Title: Hydroxysteroid 11-beta dehydrogenase 2 (HSD11B2) in Sus scrofa

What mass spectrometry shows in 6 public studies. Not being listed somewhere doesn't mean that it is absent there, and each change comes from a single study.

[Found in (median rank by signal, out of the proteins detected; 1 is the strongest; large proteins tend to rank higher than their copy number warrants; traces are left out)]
distal colon | #330 of 3200 (1 study)
cecum | #360 of 3500 (1 study)
proximal colon | #420 of 3500 (1 study)
bladder urothelium | #200 of 490 (1 study)
glomerulus | #440 of 1400 (1 study)
kidney | #750 of 3300 (1 study)
ileum | #1000 of 3300 (1 study)
pancreas | #2000 of 6000 (1 study)
jejunum | #1700 of 3500 (1 study)
endometrium | #3300 of 5100 (1 study)

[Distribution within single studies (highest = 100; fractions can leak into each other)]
distal colon 100, proximal colon 61, jejunum 47